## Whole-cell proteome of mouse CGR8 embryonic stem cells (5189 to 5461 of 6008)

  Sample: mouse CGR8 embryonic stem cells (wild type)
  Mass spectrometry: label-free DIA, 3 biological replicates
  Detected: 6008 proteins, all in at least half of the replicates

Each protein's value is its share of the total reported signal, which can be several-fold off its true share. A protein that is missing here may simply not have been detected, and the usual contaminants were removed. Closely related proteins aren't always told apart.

| rank | symbol | abundance (ppm) | seen in |
| --- | --- | --- | --- |
| 5189 | Ppl | 10 | 3/3 |
| 5190 | Bst2 | 10 | 3/3 |
| 5191 | Scfd2 | 10 | 3/3 |
| 5192 | Epha4 | 10 | 3/3 |
| 5193 | Slain1 | 10 | 3/3 |
| 5194 | Commd3 | 10 | 2/3 |
| 5195 | Rab34 | 10 | 3/3 |
| 5196 | Baiap2l1 | 10 | 3/3 |
| 5197 | Cep41 | 10 | 3/3 |
| 5198 | Abhd16a | 10 | 3/3 |
| 5199 | Edrf1 | 10 | 3/3 |
| 5200 | Syk | 10 | 3/3 |
| 5201 | Mrpl17 | 10 | 3/3 |
| 5202 | Vrk2 | 10 | 3/3 |
| 5203 | Pars2 | 10 | 2/3 |
| 5204 | Chd9 | 10 | 3/3 |
| 5205 | Pip4p1 | 10 | 2/3 |
| 5206 | Fam118a | 10 | 3/3 |
| 5207 | Ceacam1 | 10 | 2/3 |
| 5208 | Appl2 | 10 | 3/3 |
| 5209 | Arid4b | 10 | 3/3 |
| 5210 | Trappc1 | 10 | 3/3 |
| 5211 | Pacsin1 | 10 | 3/3 |
| 5212 | Hectd3 | 10 | 2/3 |
| 5213 | Trappc12 | 10 | 3/3 |
| 5214 | Zdhhc5 | 10 | 3/3 |
| 5215 | Tatdn1 | 10 | 2/3 |
| 5216 | Atp5mc2 | 10 | 3/3 |
| 5217 | Zcchc7 | 10 | 2/3 |
| 5218 | Cd109 | 10 | 3/3 |
| 5219 | Mtmr1 | 10 | 3/3 |
| 5220 | Nkiras2 | 10 | 3/3 |
| 5221 | Fam104a | 10 | 3/3 |
| 5222 | Znrd2 | 10 | 3/3 |
| 5223 | Gnpda2 | 10 | 2/3 |
| 5224 | Atp2c1 | 10 | 3/3 |
| 5225 | Pcdhb15 | 10 | 3/3 |
| 5226 | Aplf | 10 | 3/3 |
| 5227 | Ssr2 | 10 | 3/3 |
| 5228 | Mtpn | 10 | 3/3 |
| 5229 | Qser1 | 10 | 3/3 |
| 5230 | Kdm6a | 10 | 3/3 |
| 5231 | Atr | 10 | 3/3 |
| 5232 | Focad | 10 | 3/3 |
| 5233 | Cacna1a | 9.9 | 3/3 |
| 5234 | Fbxw9 | 9.9 | 3/3 |
| 5235 | Acd | 9.9 | 3/3 |
| 5236 | Ly6g6e | 9.9 | 2/3 |
| 5237 | Fhod1 | 9.9 | 3/3 |
| 5238 | Irf6 | 9.9 | 3/3 |
| 5239 | Gpcpd1 | 9.9 | 2/3 |
| 5240 | Znf280c | 9.9 | 3/3 |
| 5241 | Tbp | 9.9 | 2/3 |
| 5242 | Cdyl | 9.9 | 3/3 |
| 5243 | Agl | 9.9 | 3/3 |
| 5244 | Ptp4a1 | 9.9 | 2/3 |
| 5245 | Cadm4 | 9.9 | 3/3 |
| 5246 | Iqgap3 | 9.8 | 3/3 |
| 5247 | Manba | 9.8 | 3/3 |
| 5248 | Q9CYI0 | 9.8 | 2/3 |
| 5249 | Hmgn1 | 9.8 | 3/3 |
| 5250 | Vps37a | 9.8 | 3/3 |
| 5251 | Map4k3 | 9.8 | 3/3 |
| 5252 | Cars2 | 9.8 | 3/3 |
| 5253 | Gpbp1l1 | 9.8 | 3/3 |
| 5254 | Sel1l | 9.8 | 3/3 |
| 5255 | Sbno2 | 9.8 | 2/3 |
| 5256 | Taf4 | 9.8 | 3/3 |
| 5257 | Ciao3 | 9.8 | 3/3 |
| 5258 | Ints5 | 9.8 | 2/3 |
| 5259 | Mfsd10 | 9.8 | 3/3 |
| 5260 | Znf414 | 9.8 | 2/3 |
| 5261 | Ipo8 | 9.8 | 3/3 |
| 5262 | Yif1a | 9.7 | 3/3 |
| 5263 | Nrbf2 | 9.7 | 3/3 |
| 5264 | Fez2 | 9.7 | 3/3 |
| 5265 | Oxr1 | 9.7 | 3/3 |
| 5266 | Haus4 | 9.7 | 2/3 |
| 5267 | Kat14 | 9.7 | 3/3 |
| 5268 | Polr2m | 9.7 | 3/3 |
| 5269 | Zranb3 | 9.7 | 2/3 |
| 5270 | Rilpl1 | 9.7 | 3/3 |
| 5271 | Znf518a | 9.7 | 3/3 |
| 5272 | Myd88 | 9.6 | 3/3 |
| 5273 | Cep97 | 9.6 | 3/3 |
| 5274 | Mapre2 | 9.6 | 3/3 |
| 5275 | Suv39h1 | 9.6 | 2/3 |
| 5276 | Pdss1 | 9.6 | 3/3 |
| 5277 | Sh3d19 | 9.6 | 3/3 |
| 5278 | Snapin | 9.6 | 2/3 |
| 5279 | Uqcr10 | 9.6 | 2/3 |
| 5280 | Rfx5 | 9.6 | 3/3 |
| 5281 | Ccdc50 | 9.6 | 3/3 |
| 5282 | S100a10 | 9.6 | 2/3 |
| 5283 | Ube4a | 9.6 | 2/3 |
| 5284 | Yeats2 | 9.6 | 3/3 |
| 5285 | Fat1 | 9.6 | 3/3 |
| 5286 | Morn1 | 9.6 | 3/3 |
| 5287 | Nfat5 | 9.6 | 3/3 |
| 5288 | Gtf2h3 | 9.6 | 3/3 |
| 5289 | Haus7 | 9.6 | 2/3 |
| 5290 | Endog | 9.6 | 3/3 |
| 5291 | Palb2 | 9.6 | 3/3 |
| 5292 | Cacul1 | 9.5 | 3/3 |
| 5293 | Tor1aip1 | 9.5 | 3/3 |
| 5294 | Rnf7 | 9.5 | 2/3 |
| 5295 | Gopc | 9.5 | 2/3 |
| 5296 | Mrps18c | 9.5 | 2/3 |
| 5297 | Cux1 | 9.5 | 3/3 |
| 5298 | Sft2d3 | 9.5 | 3/3 |
| 5299 | Gemin8 | 9.5 | 3/3 |
| 5300 | P33monox | 9.4 | 3/3 |
| 5301 | Pak1 | 9.4 | 3/3 |
| 5302 | Pced1b | 9.4 | 2/3 |
| 5303 | Msrb2 | 9.4 | 3/3 |
| 5304 | Lgalsl | 9.4 | 3/3 |
| 5305 | Dmac2 | 9.4 | 3/3 |
| 5306 | Arfgef2 | 9.4 | 3/3 |
| 5307 | Cdk8 | 9.4 | 3/3 |
| 5308 | Trmt11 | 9.4 | 3/3 |
| 5309 | Irak3 | 9.4 | 2/3 |
| 5310 | Gpr179 | 9.3 | 3/3 |
| 5311 | Baz2b | 9.3 | 3/3 |
| 5312 | Pfdn5 | 9.3 | 2/3 |
| 5313 | Atg7 | 9.3 | 2/3 |
| 5314 | Alkbh1 | 9.3 | 3/3 |
| 5315 | Timm21 | 9.3 | 3/3 |
| 5316 | Tex9 | 9.3 | 3/3 |
| 5317 | Rpgr | 9.3 | 3/3 |
| 5318 | Alkbh7 | 9.3 | 2/3 |
| 5319 | Nek1 | 9.2 | 2/3 |
| 5320 | Brox | 9.2 | 3/3 |
| 5321 | Lipt1 | 9.2 | 3/3 |
| 5322 | Ephb3 | 9.2 | 3/3 |
| 5323 | Ifrd2 | 9.2 | 2/3 |
| 5324 | Ccdc174 | 9.2 | 3/3 |
| 5325 | Tasor2 | 9.2 | 2/3 |
| 5326 | Htt | 9.1 | 3/3 |
| 5327 | Rnf14 | 9.1 | 2/3 |
| 5328 | Gmpr | 9.1 | 3/3 |
| 5329 | Sirt7 | 9.1 | 3/3 |
| 5330 | Prpf40b | 9 | 3/3 |
| 5331 | Rbm4 | 9 | 3/3 |
| 5332 | Arb2a | 9 | 3/3 |
| 5333 | Ap1m2 | 9 | 3/3 |
| 5334 | Trim2 | 9 | 3/3 |
| 5335 | Diaph3 | 9 | 3/3 |
| 5336 | Fkbpl | 9 | 2/3 |
| 5337 | Ptpn13 | 9 | 2/3 |
| 5338 | Cox6b2 | 8.9 | 2/3 |
| 5339 | Arsa | 8.9 | 3/3 |
| 5340 | Syce1 | 8.9 | 3/3 |
| 5341 | Pstk | 8.9 | 3/3 |
| 5342 | Taf12 | 8.9 | 3/3 |
| 5343 | Ehbp1 | 8.9 | 3/3 |
| 5344 | Sgk1 | 8.9 | 2/3 |
| 5345 | Ptpn12 | 8.9 | 3/3 |
| 5346 | Gstt2 | 8.9 | 3/3 |
| 5347 | Ap1s1 | 8.8 | 2/3 |
| 5348 | Zfp459 | 8.8 | 2/3 |
| 5349 | Sirt2 | 8.8 | 2/3 |
| 5350 | Tbc1d1 | 8.8 | 3/3 |
| 5351 | Commd5 | 8.8 | 2/3 |
| 5352 | Ripor1 | 8.8 | 2/3 |
| 5353 | Osbpl10 | 8.8 | 3/3 |
| 5354 | Desi2 | 8.7 | 2/3 |
| 5355 | Pde4d | 8.7 | 3/3 |
| 5356 | Nudt17 | 8.7 | 2/3 |
| 5357 | Tarbp1 | 8.7 | 3/3 |
| 5358 | Cmc1 | 8.7 | 3/3 |
| 5359 | Trappc4 | 8.7 | 2/3 |
| 5360 | Mlxip | 8.7 | 3/3 |
| 5361 | Cryab | 8.7 | 3/3 |
| 5362 | Cers4 | 8.6 | 2/3 |
| 5363 | Rap1gds1 | 8.6 | 3/3 |
| 5364 | Grb10 | 8.6 | 2/3 |
| 5365 | Ksr1 | 8.6 | 3/3 |
| 5366 | Bcr | 8.6 | 3/3 |
| 5367 | Nsun6 | 8.6 | 3/3 |
| 5368 | Siva1 | 8.6 | 3/3 |
| 5369 | Mrtfa | 8.6 | 3/3 |
| 5370 | Tnrc6c | 8.6 | 3/3 |
| 5371 | Foxred1 | 8.6 | 3/3 |
| 5372 | Cenpo | 8.6 | 3/3 |
| 5373 | Prkacb | 8.6 | 2/3 |
| 5374 | Sgo1 | 8.6 | 2/3 |
| 5375 | Khnyn | 8.6 | 3/3 |
| 5376 | Xpo6 | 8.6 | 3/3 |
| 5377 | Tpst1 | 8.5 | 3/3 |
| 5378 | Pbx2 | 8.5 | 2/3 |
| 5379 | Abhd4 | 8.5 | 3/3 |
| 5380 | Kiaa2013 | 8.5 | 3/3 |
| 5381 | Cenpa | 8.5 | 3/3 |
| 5382 | Clk2 | 8.5 | 3/3 |
| 5383 | Tmem109 | 8.5 | 2/3 |
| 5384 | Lzts2 | 8.5 | 2/3 |
| 5385 | Emc3 | 8.5 | 3/3 |
| 5386 | Cep72 | 8.5 | 3/3 |
| 5387 | Sesn2 | 8.5 | 3/3 |
| 5388 | Rc3h1 | 8.4 | 2/3 |
| 5389 | Tbc1d31 | 8.4 | 3/3 |
| 5390 | Ikbkb | 8.4 | 3/3 |
| 5391 | Trp53inp1 | 8.4 | 2/3 |
| 5392 | Commd1 | 8.4 | 3/3 |
| 5393 | Nsl1 | 8.4 | 3/3 |
| 5394 | Fbxo3 | 8.4 | 2/3 |
| 5395 | Ldlrap1 | 8.4 | 3/3 |
| 5396 | Akr1b10 | 8.4 | 2/3 |
| 5397 | Afg2b | 8.4 | 3/3 |
| 5398 | Ing1 | 8.4 | 3/3 |
| 5399 | Crebbp | 8.3 | 3/3 |
| 5400 | Gpatch2 | 8.3 | 3/3 |
| 5401 | Golph3l | 8.3 | 2/3 |
| 5402 | Ccnb1ip1 | 8.3 | 3/3 |
| 5403 | Rmnd5a | 8.3 | 2/3 |
| 5404 | Mapk6 | 8.3 | 2/3 |
| 5405 | Tmem106b | 8.3 | 3/3 |
| 5406 | Rab11fip5 | 8.3 | 3/3 |
| 5407 | Man2b2 | 8.2 | 3/3 |
| 5408 | Strn | 8.2 | 2/3 |
| 5409 | Esrra/Esrrb | 8.2 | 3/3 |
| 5410 | Jakmip1 | 8.2 | 3/3 |
| 5411 | Cenps | 8.2 | 3/3 |
| 5412 | Myo19 | 8.2 | 3/3 |
| 5413 | Tbl1x | 8.2 | 2/3 |
| 5414 | Osbpl8 | 8.2 | 3/3 |
| 5415 | L3mbtl2 | 8.2 | 2/3 |
| 5416 | Kansl2 | 8.2 | 3/3 |
| 5417 | Tor1a | 8.2 | 3/3 |
| 5418 | Nos3 | 8.2 | 2/3 |
| 5419 | Flcn | 8.2 | 3/3 |
| 5420 | Hars2 | 8.1 | 3/3 |
| 5421 | P2rx7 | 8.1 | 2/3 |
| 5422 | Arln | 8.1 | 3/3 |
| 5423 | Tprn | 8.1 | 3/3 |
| 5424 | Cdipt | 8.1 | 3/3 |
| 5425 | Polr3d | 8.1 | 3/3 |
| 5426 | Rbmx2 | 8.1 | 3/3 |
| 5427 | Naa38 | 8.1 | 3/3 |
| 5428 | Surf1 | 8 | 3/3 |
| 5429 | Fbxl18 | 8 | 3/3 |
| 5430 | Zfp930 | 8 | 3/3 |
| 5431 | Gmeb2 | 8 | 2/3 |
| 5432 | Lipt2 | 8 | 2/3 |
| 5433 | Ercc5 | 8 | 3/3 |
| 5434 | R3hcc1l | 8 | 2/3 |
| 5435 | Pdzd11 | 8 | 3/3 |
| 5436 | Usp3 | 8 | 2/3 |
| 5437 | Zfp960 | 8 | 2/3 |
| 5438 | Prmt9 | 7.9 | 2/3 |
| 5439 | Tspan31 | 7.9 | 2/3 |
| 5440 | Znf24 | 7.9 | 2/3 |
| 5441 | Mrps17 | 7.9 | 2/3 |
| 5442 | Wdr37 | 7.9 | 2/3 |
| 5443 | Cavin1 | 7.9 | 3/3 |
| 5444 | Rel | 7.9 | 2/3 |
| 5445 | Pex3 | 7.9 | 2/3 |
| 5446 | Tusc3 | 7.9 | 3/3 |
| 5447 | Rexo1 | 7.9 | 3/3 |
| 5448 | Epm2aip1 | 7.9 | 2/3 |
| 5449 | Plekhg1 | 7.9 | 3/3 |
| 5450 | Tes | 7.8 | 3/3 |
| 5451 | Exo1 | 7.8 | 3/3 |
| 5452 | Rraga | 7.8 | 2/3 |
| 5453 | Gstt1 | 7.8 | 3/3 |
| 5454 | Mrtfb | 7.7 | 3/3 |
| 5455 | Chd6 | 7.7 | 3/3 |
| 5456 | Lsm11 | 7.7 | 3/3 |
| 5457 | Aspm | 7.7 | 3/3 |
| 5458 | Rab8b | 7.7 | 2/3 |
| 5459 | Rhbdf2 | 7.7 | 3/3 |
| 5460 | Mbtd1 | 7.7 | 3/3 |
| 5461 | Apc | 7.7 | 3/3 |